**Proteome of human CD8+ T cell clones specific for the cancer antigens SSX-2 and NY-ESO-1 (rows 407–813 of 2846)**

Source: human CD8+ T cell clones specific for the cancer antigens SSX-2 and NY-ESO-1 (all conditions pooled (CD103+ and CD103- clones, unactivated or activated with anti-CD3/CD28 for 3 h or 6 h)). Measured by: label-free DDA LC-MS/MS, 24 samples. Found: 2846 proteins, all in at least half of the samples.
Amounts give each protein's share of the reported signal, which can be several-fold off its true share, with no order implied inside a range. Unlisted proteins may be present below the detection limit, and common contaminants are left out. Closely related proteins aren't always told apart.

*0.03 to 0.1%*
symbol	accession	protein_name
ACTN1	P12814	Alpha-actinin-1
AIFM1	O95831	Apoptosis-inducing factor 1, mitochondrial
AK2	P54819	Adenylate kinase 2, mitochondrial
AKR1B1/AKR1B15	P15121	Aldo-keto reductase family 1 member B1
ALDOC	P09972	Fructose-bisphosphate aldolase C
ANXA11	P50995	Annexin A11
AP1B1	Q10567	AP-1 complex subunit beta-1
AP2B1	P63010	AP-2 complex subunit beta
APEH	P13798	Acylamino-acid-releasing enzyme
APMAP	Q9HDC9	Adipocyte plasma membrane-associated protein
ARHGEF1	Q92888	Rho guanine nucleotide exchange factor 1
ATIC	P31939	Bifunctional purine biosynthesis protein ATIC
ATP5PO	P48047	ATP synthase peripheral stalk subunit OSCP, mitochondrial
BIN2	Q9UBW5	Bridging integrator 2
BLMH	Q13867	Bleomycin hydrolase
CA2	P00918	Carbonic anhydrase 2
CBR1	P16152	Carbonyl reductase [NADPH] 1
CD47	Q08722	Leukocyte surface antigen CD47
CDC37	Q16543	Hsp90 co-chaperone Cdc37
COPA	P53621	Coatomer subunit alpha
COPB1	P53618	Coatomer subunit beta
COPB2	P35606	Coatomer subunit beta'
DARS1	P14868	Aspartate--tRNA ligase, cytoplasmic
DDB1	Q16531	DNA damage-binding protein 1
DDX1	Q92499	ATP-dependent RNA helicase DDX1
DECR1	Q16698	2,4-dienoyl-CoA reductase [(3E)-enoyl-CoA-producing], mitochondrial
DEK	P35659	Protein DEK
DLST	P36957	Dihydrolipoyllysine-residue succinyltransferase component of 2-oxoglutarate dehydrogenase complex, mitochondrial
DPP7	Q9UHL4	Dipeptidyl peptidase 2
EBP	Q15125	3-beta-hydroxysteroid-Delta(8),Delta(7)-isomerase
EEF1B2	P24534	Elongation factor 1-beta
EIF3B	P55884	Eukaryotic translation initiation factor 3 subunit B
EML2	O95834	Echinoderm microtubule-associated protein-like 2
ERMP1	Q7Z2K6	Endoplasmic reticulum metallopeptidase 1
ERP29	P30040	Endoplasmic reticulum resident protein 29
FUBP1	Q96AE4	Far upstream element-binding protein 1
G6PD	P11413	Glucose-6-phosphate 1-dehydrogenase
GIMAP4/GIMAP6	Q9NUV9	GTPase IMAP family member 4
GMFG/GMFB	O60234	Glia maturation factor gamma
GNB2	P62879	Guanine nucleotide-binding protein G(I)/G(S)/G(T) subunit beta-2
GYG1	P46976	Glycogenin-1
H2AZ1	P0C0S5	Histone H2A.Z
H3C1	P68431	Histone H3.1
HDGFL3	Q9Y3E1	Hepatoma-derived growth factor-related protein 3
HINT1	P49773	Adenosine 5'-monophosphoramidase HINT1
HMGA1	P17096	High mobility group protein HMG-I/HMG-Y
HPRT1	P00492	Hypoxanthine-guanine phosphoribosyltransferase
HYOU1	Q9Y4L1	Hypoxia up-regulated protein 1
LAMP2	P13473	Lysosome-associated membrane glycoprotein 2
LCP2	Q13094	Lymphocyte cytosolic protein 2
ME2	P23368	NAD-dependent malic enzyme, mitochondrial
MTHFD1	P11586	C-1-tetrahydrofolate synthase, cytoplasmic
MYDGF	Q969H8	Myeloid-derived growth factor
NBEAL2	Q6ZNJ1	Neurobeachin-like protein 2
OAS2/FANCG	P29728	2'-5'-oligoadenylate synthase 2
OXCT1/OXCT2	P55809	Succinyl-CoA:3-ketoacid coenzyme A transferase 1, mitochondrial
PABPC1/PABPC4/PABPC3/…	P11940	Polyadenylate-binding protein 1
PAICS	P22234	Bifunctional phosphoribosylaminoimidazole carboxylase/phosphoribosylaminoimidazole succinocarboxamide synthetase
PDCD4	Q53EL6	Programmed cell death protein 4
PFKL	P17858	ATP-dependent 6-phosphofructokinase, liver type
PFKP	Q01813	ATP-dependent 6-phosphofructokinase, platelet type
PGM2	Q96G03	Phosphopentomutase
PPA1	Q15181	Inorganic pyrophosphatase
PPP1CA	P62136	Serine/threonine-protein phosphatase PP1-alpha catalytic subunit
PPP2CB	P62714	Serine/threonine-protein phosphatase 2A catalytic subunit beta isoform
PPP2R1A/PPP2R1B	P30153	Serine/threonine-protein phosphatase 2A 65 kDa regulatory subunit A alpha isoform
PRKAR1A/PRKAR1B	P10644	cAMP-dependent protein kinase type I-alpha regulatory subunit
PRKDC	P78527	DNA-dependent protein kinase catalytic subunit
PSMB2	P49721	Proteasome subunit beta type-2
PSMD1	Q99460	26S proteasome non-ATPase regulatory subunit 1
PTBP3	O95758	Polypyrimidine tract-binding protein 3
PTGES3	Q15185	Prostaglandin E synthase 3
RAB11B/RAB11A	Q15907	Ras-related protein Rab-11B
RANBP1	P43487	Ran-specific GTPase-activating protein
RBM3	P98179	RNA-binding protein 3
RBMX/RBMXL3	P38159	RNA-binding motif protein, X chromosome
RECQL	P46063	ATP-dependent DNA helicase Q1
RPA1	P27694	Replication protein A 70 kDa DNA-binding subunit
RPL14	P50914	Large ribosomal subunit protein eL14
RPL17	P18621	Large ribosomal subunit protein uL22
RPL18A	Q02543	Large ribosomal subunit protein eL20
RPL21	P46778	Large ribosomal subunit protein eL21
RPL28	P46779	Large ribosomal subunit protein eL28
RPLP1	P05386	Large ribosomal subunit protein P1
RPS17	P08708	Small ribosomal subunit protein eS17
RPS25	P62851	Small ribosomal subunit protein eS25
RPS26/RPS26P11	P62854	Small ribosomal subunit protein eS26
RPS9/NIBAN3	P46781	Small ribosomal subunit protein uS4
SEC61A1/SEC61A2	P61619	Protein transport protein Sec61 subunit alpha isoform 1
SERPINB9	P50453	Serpin B9
SHMT2	P34897	Serine hydroxymethyltransferase, mitochondrial
SLC25A20	O43772	Mitochondrial carnitine/acylcarnitine carrier protein
SLC4A1	P02730	Band 3 anion transport protein
SOD2	P04179	Superoxide dismutase [Mn], mitochondrial
SPN	P16150	Leukosialin
SSB	P05455	Lupus La protein
TAP2/ABCB8	Q03519	Antigen peptide transporter 2
TCP1	P17987	T-complex protein 1 subunit alpha
TMBIM6	P55061	Bax inhibitor 1
TOMM40	O96008	Mitochondrial import receptor subunit TOM40 homolog
TPM4/TPM2	P67936	Tropomyosin alpha-4 chain
U2AF2	P26368	Splicing factor U2AF 65 kDa subunit
UGGT1	Q9NYU2	UDP-glucose:glycoprotein glucosyltransferase 1
UQCRFS1/UQCRFS1P1/GEM	P47985	Cytochrome b-c1 complex subunit Rieske, mitochondrial
USP14	P54578	Ubiquitin carboxyl-terminal hydrolase 14
USP5/USP13	P45974	Ubiquitin carboxyl-terminal hydrolase 5
VPS35	Q96QK1	Vacuolar protein sorting-associated protein 35
YARS1	P54577	Tyrosine--tRNA ligase, cytoplasmic
YWHAE	P62258	14-3-3 protein epsilon
YWHAG	P61981	14-3-3 protein gamma
ZYX	Q15942	Zyxin

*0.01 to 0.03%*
symbol	accession	protein
ABHD14B	Q96IU4	Putative protein-lysine deacylase ABHD14B
ACADM	P11310	Medium-chain specific acyl-CoA dehydrogenase, mitochondrial
ACTA1	P68133	Actin, alpha skeletal muscle
ADA	P00813	Adenosine deaminase
ADA2	Q9NZK5	Adenosine deaminase 2
ADAR	P55265	Double-stranded RNA-specific adenosine deaminase
ADGRE5/ADGRE2	P48960	Adhesion G protein-coupled receptor E5
AGK	Q53H12	Acylglycerol kinase, mitochondrial
AGTRAP	Q6RW13	Type-1 angiotensin II receptor-associated protein
AHCY	P23526	Adenosylhomocysteinase
ALDH9A1	P49189	4-trimethylaminobutyraldehyde dehydrogenase
ALYREF	Q86V81	THO complex subunit 4
ANXA7	P20073	Annexin A7
API5	Q9BZZ5	Apoptosis inhibitor 5
ARCN1	P48444	Coatomer subunit delta
ARF4	P18085	ADP-ribosylation factor 4
ARHGAP1	Q07960	Rho GTPase-activating protein 1
ARHGAP45	Q92619	Rho GTPase-activating protein 45
ATP2A3	Q93084	Sarcoplasmic/endoplasmic reticulum calcium ATPase 3
ATP2B4	P23634	Plasma membrane calcium-transporting ATPase 4
ATP5F1D	P30049	ATP synthase F(1) complex subunit delta, mitochondrial
ATP5MF	P56134	ATP synthase F(0) complex subunit f, mitochondrial
ATP5MK	Q96IX5	ATP synthase F(0) complex subunit k, mitochondrial
ATP5PB	P24539	ATP synthase peripheral stalk subunit b, mitochondrial
ATP5PD	O75947	ATP synthase peripheral stalk subunit d, mitochondrial
ATP6V0C	P27449	V-type proton ATPase 16 kDa proteolipid subunit c
ATP6V1A	P38606	V-type proton ATPase catalytic subunit A
BLVRB	P30043	Flavin reductase (NADPH)
BSG	P35613	Basigin
BTF3	P20290	Transcription factor BTF3
BUB3	O43684	Mitotic checkpoint protein BUB3
CACYBP	Q9HB71	Calcyclin-binding protein
CAPZA2	P47755	F-actin-capping protein subunit alpha-2
CARHSP1	Q9Y2V2	Calcium-regulated heat-stable protein 1
CAST	P20810	Calpastatin
CBFB	Q13951	Core-binding factor subunit beta
CCAR2	Q8N163	Cell cycle and apoptosis regulator protein 2
CD38	P28907	ADP-ribosyl cyclase/cyclic ADP-ribose hydrolase 1
CD3D	P04234	T-cell surface glycoprotein CD3 delta chain
CD44	P16070	CD44 antigen
CD48	P09326	CD48 antigen
CD53	P19397	Leukocyte surface antigen CD53
CMPK1	P30085	UMP-CMP kinase
COPG1	Q9Y678	Coatomer subunit gamma-1
COX5A	P20674	Cytochrome c oxidase subunit 5A, mitochondrial
CPNE1	Q99829	Copine-1
CPOX	P36551	Oxygen-dependent coproporphyrinogen-III oxidase, mitochondrial
CSK	P41240	Tyrosine-protein kinase CSK
CSRP1	P21291	Cysteine and glycine-rich protein 1
CTSA	P10619	Lysosomal protective protein
CYB5R3	P00387	NADH-cytochrome b5 reductase 3
CYFIP2	Q96F07	Cytoplasmic FMR1-interacting protein 2
DAD1	P61803	Dolichyl-diphosphooligosaccharide--protein glycosyltransferase subunit DAD1
DAZAP1	Q96EP5	DAZ-associated protein 1
DCPS	Q96C86	m7GpppX diphosphatase
DDTL	A6NHG4	D-dopachrome decarboxylase-like protein
DDX6	P26196	Probable ATP-dependent RNA helicase DDX6
DHRS7	Q9Y394	Dehydrogenase/reductase SDR family member 7
DHX15	O43143	ATP-dependent RNA helicase DHX15
DIAPH1	O60610	Protein diaphanous homolog 1
DNAJB11	Q9UBS4	DnaJ homolog subfamily B member 11
DNM2/DNM1/DNM3	P50570	Dynamin-2
DOCK2	Q92608	Dedicator of cytokinesis protein 2
DOK2	O60496	Docking protein 2
DPP3	Q9NY33	Dipeptidyl peptidase 3
DSTN	P60981	Destrin
DYNC1H1	Q14204	Cytoplasmic dynein 1 heavy chain 1
ECHS1	P30084	Enoyl-CoA hydratase, mitochondrial
EHD1/EHD3/EHD2	Q9H4M9	EH domain-containing protein 1
EIF2S2	P20042	Eukaryotic translation initiation factor 2 subunit 2
EIF2S3/EIF2S3B	P41091	Eukaryotic translation initiation factor 2 subunit 3
EIF3A	Q14152	Eukaryotic translation initiation factor 3 subunit A
EIF3C/EIF3CL	Q99613	Eukaryotic translation initiation factor 3 subunit C
EIF3D	O15371	Eukaryotic translation initiation factor 3 subunit D
EIF3F	O00303	Eukaryotic translation initiation factor 3 subunit F
EIF3G	O75821	Eukaryotic translation initiation factor 3 subunit G
EIF3H	O15372	Eukaryotic translation initiation factor 3 subunit H
EIF4A2	Q14240	Eukaryotic initiation factor 4A-II
ELAVL1/ELAVL4	Q15717	ELAV-like protein 1
EPRS1	P07814	Bifunctional glutamate/proline--tRNA ligase
ERO1B	Q86YB8	ERO1-like protein beta
ERP44	Q9BS26	Endoplasmic reticulum resident protein 44
ESD	P10768	S-formylglutathione hydrolase
ETFB	P38117	Electron transfer flavoprotein subunit beta
ETHE1	O95571	Persulfide dioxygenase ETHE1, mitochondrial
FABP5/FABP5P3	Q01469	Fatty acid-binding protein 5
FBL/FBLL1	P22087	rRNA 2'-O-methyltransferase fibrillarin
FEN1	P39748	Flap endonuclease 1
FKBP3	Q00688	Peptidyl-prolyl cis-trans isomerase FKBP3
FNBP1	Q96RU3	Formin-binding protein 1
FYB1	O15117	FYN-binding protein 1
GARS1	P41250	Glycine--tRNA ligase
GBP2	P32456	Guanylate-binding protein 2
GDI1	P31150	Rab GDP dissociation inhibitor alpha
GGH	Q92820	Gamma-glutamyl hydrolase
GIMAP5	Q96F15	GTPase IMAP family member 5
GIMAP7	Q8NHV1	GTPase IMAP family member 7
GK3/GK2	Q14409	Glycerol kinase 3
GLB1	P16278	Beta-galactosidase
GLIPR2	Q9H4G4	Golgi-associated plant pathogenesis-related protein 1
GLOD4	Q9HC38	Glyoxalase domain-containing protein 4
GLRX3	O76003	Glutaredoxin-3
GNAI3	P08754	Guanine nucleotide-binding protein G(i) subunit alpha-3
GNS	P15586	N-acetylglucosamine-6-sulfatase
GOT1	P17174	Aspartate aminotransferase, cytoplasmic
GRAP2	O75791	GRB2-related adapter protein 2
GRB2	P62993	Growth factor receptor-bound protein 2
GSTO1	P78417	Glutathione S-transferase omega-1
GUSB	P08236	Beta-glucuronidase
GZMM	P51124	Granzyme M
H1-2/H1-6	P16403	Histone H1.2
HACD3	Q9P035	Very-long-chain (3R)-3-hydroxyacyl-CoA dehydratase 3
HADH	Q16836	Hydroxyacyl-coenzyme A dehydrogenase, mitochondrial
HARS1	P12081	Histidine--tRNA ligase, cytoplasmic
HDAC1	Q13547	Histone deacetylase 1
HEXA	P06865	Beta-hexosaminidase subunit alpha
HLA-DPB1	P04440	HLA class II histocompatibility antigen, DP beta 1 chain
HM13	Q8TCT9	Signal peptide peptidase
HMGN1	P05114	Non-histone chromosomal protein HMG-14
HMGN2	P05204	Non-histone chromosomal protein HMG-17
HNRNPAB	Q99729	Heterogeneous nuclear ribonucleoprotein A/B
HNRNPDL	O14979	Heterogeneous nuclear ribonucleoprotein D-like
HNRNPUL1	Q9BUJ2	Heterogeneous nuclear ribonucleoprotein U-like protein 1
HSPA4	P34932	Heat shock 70 kDa protein 4
ICAM3	P32942	Intercellular adhesion molecule 3
IMPA1	P29218	Inositol monophosphatase 1
INPP5D	Q92835	Phosphatidylinositol 3,4,5-trisphosphate 5-phosphatase 1
ISG15	P05161	Ubiquitin-like protein ISG15
ITGB7	P26010	Integrin beta-7
ITPR2	Q14571	Inositol 1,4,5-trisphosphate-gated calcium channel ITPR2
IVD	P26440	Isovaleryl-CoA dehydrogenase, mitochondrial
KARS1	Q15046	Lysine--tRNA ligase
KHSRP	Q92945	Far upstream element-binding protein 2
LMNA	P02545	Prelamin-A/C
LMNB2	Q03252	Lamin-B2
LTA4H	P09960	Leukotriene A-4 hydrolase
LUC7L2	Q9Y383	Putative RNA-binding protein Luc7-like 2
M6PR	P20645	Cation-dependent mannose-6-phosphate receptor
MACF1/DNASE1L1/NOVA1	Q9UPN3	Microtubule-actin cross-linking factor 1, isoforms 1/2/3/4/5
MACROH2A1/MACROH2A2	O75367	Core histone macro-H2A.1
MAN2B1	O00754	Lysosomal alpha-mannosidase
MAP4	P27816	Microtubule-associated protein 4
MAPK1/MAPK4	P28482	Mitogen-activated protein kinase 1
MLEC	Q14165	Malectin
MT-CO1	P00395	Cytochrome c oxidase subunit 1
MTCH2	Q9Y6C9	Mitochondrial carrier homolog 2
MTPN	P58546	Myotrophin
MYADM	Q96S97	Myeloid-associated differentiation marker
MYBBP1A	Q9BQG0	Myb-binding protein 1A
NANS	Q9NR45	N-acetylneuraminate-9-phosphate synthase
NARS1	O43776	Asparagine--tRNA ligase, cytoplasmic
NCALD/HPCA	P61601	Neurocalcin-delta
NCKAP1L/NCKAP1	P55160	Nck-associated protein 1-like
NDRG1	Q92597	Protein NDRG1
NDUFA4	O00483	Cytochrome c oxidase subunit NDUFA4
NDUFA9	Q16795	NADH dehydrogenase [ubiquinone] 1 alpha subcomplex subunit 9, mitochondrial
NDUFS1	P28331	NADH-ubiquinone oxidoreductase 75 kDa subunit, mitochondrial
NDUFV1	P49821	NADH dehydrogenase [ubiquinone] flavoprotein 1, mitochondrial
NIBAN1	Q9BZQ8	Protein Niban 1
NIPSNAP1	Q9BPW8	Protein NipSnap homolog 1
NNT	Q13423	NAD(P) transhydrogenase, mitochondrial
NOP58	Q9Y2X3	Nucleolar protein 58
NPEPPS/NPEPPSL1	P55786	Puromycin-sensitive aminopeptidase
NUCKS1	Q9H1E3	Nuclear ubiquitous casein and cyclin-dependent kinase substrate 1
NUDT5	Q9UKK9	ADP-sugar pyrophosphatase
OAS3	Q9Y6K5	2'-5'-oligoadenylate synthase 3
OGDH/OGDHL	Q02218	2-oxoglutarate dehydrogenase complex component E1
OLA1	Q9NTK5	Obg-like ATPase 1
OTUB1	Q96FW1	Ubiquitin thioesterase OTUB1
PAFAH1B1	P43034	Platelet-activating factor acetylhydrolase IB subunit beta
PAK2	Q13177	Serine/threonine-protein kinase PAK 2
PCMT1	P22061	Protein-L-isoaspartate(D-aspartate) O-methyltransferase
PCNA	P12004	Proliferating cell nuclear antigen
PDHA1/PDHA2	P08559	Pyruvate dehydrogenase E1 component subunit alpha, somatic form, mitochondrial
PDHB	P11177	Pyruvate dehydrogenase E1 component subunit beta, mitochondrial
PGM1	P36871	Phosphoglucomutase-1
PHPT1	Q9NRX4	14 kDa phosphohistidine phosphatase
PIP4K2A/PIP4K2B	P48426	Phosphatidylinositol 5-phosphate 4-kinase type-2 alpha
PPA2	Q9H2U2	Inorganic pyrophosphatase 2, mitochondrial
PPP1R7	Q15435	Protein phosphatase 1 regulatory subunit 7
PPP3R1/PPP3R2	P63098	Calcineurin subunit B type 1
PPT1	P50897	Palmitoyl-protein thioesterase 1
PREP	P48147	Prolyl endopeptidase
PRKACA/PRKACG	P17612	cAMP-dependent protein kinase catalytic subunit alpha
PRMT1/PRMT8	Q99873	Protein arginine N-methyltransferase 1
PRPF19	Q9UMS4	Pre-mRNA-processing factor 19
PSIP1	O75475	PC4 and SFRS1-interacting protein
PSMC1	P62191	26S proteasome regulatory subunit 4
PSMC2	P35998	26S proteasome regulatory subunit 7
PSMC3	P17980	26S proteasome regulatory subunit 6A
PSMC4	P43686	26S proteasome regulatory subunit 6B
PSMC5	P62195	26S proteasome regulatory subunit 8
PSMC6	P62333	26S proteasome regulatory subunit 10B
PSMD13	Q9UNM6	26S proteasome non-ATPase regulatory subunit 13
PSMD2	Q13200	26S proteasome non-ATPase regulatory subunit 2
PSMD3	O43242	26S proteasome non-ATPase regulatory subunit 3
PSMD7	P51665	26S proteasome non-ATPase regulatory subunit 7
PTPA	Q15257	Serine/threonine-protein phosphatase 2A activator
PTPN6	P29350	Tyrosine-protein phosphatase non-receptor type 6
PUF60	Q9UHX1	Poly(U)-binding-splicing factor PUF60
PURA	Q00577	Transcriptional activator protein Pur-alpha
RAB14	P61106	Ras-related protein Rab-14
RAB8A	P61006	Ras-related protein Rab-8A
RAB8B/RAB3A/RAB15/…	Q92930	Ras-related protein Rab-8B
RAD23B	P54727	UV excision repair protein RAD23 homolog B
RBBP7	Q16576	Histone-binding protein RBBP7
RBM39/RBM23	Q14498	RNA-binding protein 39
RBM8A	Q9Y5S9	RNA-binding protein 8A
RCSD1	Q6JBY9	CapZ-interacting protein
REEP5	Q00765	Receptor expression-enhancing protein 5
RHOG	P84095	Rho-related GTP-binding protein RhoG
RNF213	Q63HN8	E3 ubiquitin-protein ligase RNF213
RNPEP	Q9H4A4	Aminopeptidase B
RO60	P10155	RNA-binding protein RO60
RPA2	P15927	Replication protein A 32 kDa subunit
RPL10/RPL10L	P27635	Large ribosomal subunit protein uL16
RPL10A	P62906	Large ribosomal subunit protein uL1
RPL23	P62829	Large ribosomal subunit protein uL14
RPL23A	P62750	Large ribosomal subunit protein uL23
RPL24	P83731	Large ribosomal subunit protein eL24
RPL26	P61254	Large ribosomal subunit protein uL24
RPL32	P62910	Large ribosomal subunit protein eL32
RPL34	P49207	Large ribosomal subunit protein eL34
RPL35A	P18077	Large ribosomal subunit protein eL33
RPS10/RPS10P5	P46783	Small ribosomal subunit protein eS10
RPS13	P62277	Small ribosomal subunit protein uS15
RPS15	P62841	Small ribosomal subunit protein uS19
RPS21	P63220	Small ribosomal subunit protein eS21
RPS23	P62266	Small ribosomal subunit protein uS12
RPS24	P62847	Small ribosomal subunit protein eS24
RPS28	P62857	Small ribosomal subunit protein eS28
RTCB	Q9Y3I0	RNA-splicing ligase RtcB homolog
RUVBL1	Q9Y265	RuvB-like 1
RUVBL2	Q9Y230	RuvB-like 2
SACM1L	Q9NTJ5	Phosphatidylinositol-3-phosphatase SAC1
SAE1	Q9UBE0	SUMO-activating enzyme subunit 1
SAFB	Q15424	Scaffold attachment factor B1
SAR1A	Q9NR31	Small COPII coat GTPase SAR1A
SARS1	P49591	Serine--tRNA ligase, cytoplasmic
SASH3	O75995	SAM and SH3 domain-containing protein 3
SCAMP2	O15127	Secretory carrier-associated membrane protein 2
SDHB	P21912	Succinate dehydrogenase [ubiquinone] iron-sulfur subunit, mitochondrial
SEC11A/SEC11B	P67812	Signal peptidase complex catalytic subunit SEC11A
SEPTIN11	Q9NVA2	Septin-11
SF1	Q15637	Splicing factor 1
SF3B1	O75533	Splicing factor 3B subunit 1
SF3B3	Q15393	Splicing factor 3B subunit 3
SF3B4	Q15427	Splicing factor 3B subunit 4
SH2D1A	O60880	SH2 domain-containing protein 1A
SH3BGRL	O75368	Adapter SH3BGRL
SH3BP1/BARGIN	Q9Y3L3	SH3 domain-binding protein 1
SIT1	Q9Y3P8	Signaling threshold-regulating transmembrane adapter 1
SLC25A1	P53007	Tricarboxylate transport protein, mitochondrial
SLC25A12	O75746	Electrogenic aspartate/glutamate antiporter SLC25A12, mitochondrial
SLC25A24	Q6NUK1	Mitochondrial adenyl nucleotide antiporter SLC25A24
SLFN5/SLFN13	Q08AF3	Schlafen family member 5
SNRNP70	P08621	U1 small nuclear ribonucleoprotein 70 kDa
SPCS1	Q9Y6A9	Signal peptidase complex subunit 1
SPCS3	P61009	Signal peptidase complex subunit 3
SRSF5	Q13243	Serine/arginine-rich splicing factor 5
SSR3	Q9UNL2	Translocon-associated protein subunit gamma
ST13/ST13P5/ST13P4	P50502	Hsc70-interacting protein
STK10	O94804	Serine/threonine-protein kinase 10
STK4/STK3	Q13043	Serine/threonine-protein kinase 4
SUCLA2	Q9P2R7	Succinate--CoA ligase [ADP-forming] subunit beta, mitochondrial
SUCLG1	P53597	Succinate--CoA ligase [ADP/GDP-forming] subunit alpha, mitochondrial
SUCLG2	Q96I99	Succinate--CoA ligase [GDP-forming] subunit beta, mitochondrial
SUPT16H	Q9Y5B9	FACT complex subunit SPT16
TAF15	Q92804	TATA-binding protein-associated factor 2N
TARDBP	Q13148	TAR DNA-binding protein 43
TES	Q9UGI8	Testin
THRAP3	Q9Y2W1	Thyroid hormone receptor-associated protein 3
TMBIM1	Q969X1	Protein lifeguard 3
TMED9	Q9BVK6	Transmembrane emp24 domain-containing protein 9
TMEM109	Q9BVC6	Voltage-gated monoatomic cation channel TMEM109
TMEM14C	Q9P0S9	Transmembrane protein 14C
TMEM43	Q9BTV4	Transmembrane protein 43
TMX4	Q9H1E5	Thioredoxin-related transmembrane protein 4
TOP1/TOP1MT	P11387	DNA topoisomerase 1
TPP2	P29144	Tripeptidyl-peptidase 2
TRA2B	P62995	Transformer-2 protein homolog beta
TRAC/TRA	P01848	T cell receptor alpha chain constant
TRAM1	Q15629	Translocating chain-associated membrane protein 1
TRBC2	A0A5B9	T cell receptor beta constant 2
TRBV12-4	A0A0B4J2E0	T cell receptor beta variable 12-4
TRIM28	Q13263	Transcription intermediary factor 1-beta
TUBAL3	A6NHL2	Tubulin alpha chain-like 3
TXNDC17	Q9BRA2	Thioredoxin domain-containing protein 17
TXNL1/ADAMTS5	O43396	Thioredoxin-like protein 1
U2AF1L5	P0DN76	Splicing factor U2AF 35 kDa subunit-like protein
UBA2	Q9UBT2	SUMO-activating enzyme subunit 2
UBE2L3/ZC3H6	P68036	Ubiquitin-conjugating enzyme E2 L3
VAPA	Q9P0L0	Vesicle-associated membrane protein-associated protein A
VASP	P50552	Vasodilator-stimulated phosphoprotein
VPS4B	O75351	Vacuolar protein sorting-associated protein 4B
ZAP70/SYK	P43403	Tyrosine-protein kinase ZAP-70